**Macaca mulatta H9H2V9 – Ig-like domain-containing protein**

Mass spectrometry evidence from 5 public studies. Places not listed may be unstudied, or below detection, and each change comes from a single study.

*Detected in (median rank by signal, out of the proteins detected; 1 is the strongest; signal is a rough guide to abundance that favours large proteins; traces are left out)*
stomach | no. 18 of 6600 (1 study)
cecum | no. 30 of 6500 (1 study)
seminal plasma | no. 24 of 1600 (1 study)
duodenum | no. 53 of 5900 (1 study)
ileocecum | no. 74 of 5300 (1 study)
femoral vein | no. 75 of 3300 (1 study)
cerebrospinal fluid | no. 36 of 750 (1 study)
ovary | no. 120 of 4400 (1 study)
femoral artery | no. 110 of 3500 (1 study)
skin of back | no. 140 of 5300 (1 study)
thymus | no. 160 of 6800 (1 study)
uterus | no. 140 of 4800 (1 study)
lung | no. 180 of 6200 (1 study)
carotid artery | no. 150 of 4500 (1 study)
facial skin | no. 140 of 3400 (1 study)
aqueous humor | no. 32 of 170 (1 study)
aortic arch | no. 180 of 4800 (1 study)
thyroid gland | no. 220 of 5000 (1 study)
adrenal gland | no. 300 of 7100 (1 study)
fallopian tube | no. 280 of 6400 (1 study)
kidney | no. 340 of 5900 (1 study)
heart | no. 300 of 3300 (1 study)
spleen | no. 490 of 6400 (1 study)
pituitary gland | no. 550 of 7200 (1 study)
liver | no. 630 of 4900 (1 study)
pancreas | no. 750 of 5300 (1 study)
skeletal muscle | no. 620 of 2000 (1 study)
hypothalamus | no. 1600 of 6100 (1 study)
frontal pole | no. 1700 of 6000 (1 study)
hippocampus | no. 1900 of 5800 (1 study)
supramarginal gyrus | no. 2000 of 6200 (1 study)
superior temporal gyrus | no. 1900 of 6000 (1 study)

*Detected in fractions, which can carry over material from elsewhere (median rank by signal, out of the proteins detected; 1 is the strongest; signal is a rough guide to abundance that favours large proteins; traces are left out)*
amniotic fluid, depleted of abundant proteins | no. 17 of 1300 (1 study)

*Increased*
rejection ongoing vs surviving non-rejected graft — aqueous humor of rhesus macaques with porcine corneal xenografts — 3.1x (n=5)

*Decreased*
gestation day 110 vs day 85 — albumin-depleted amniotic fluid from pregnant rhesus macaques — 1.4x (n=7)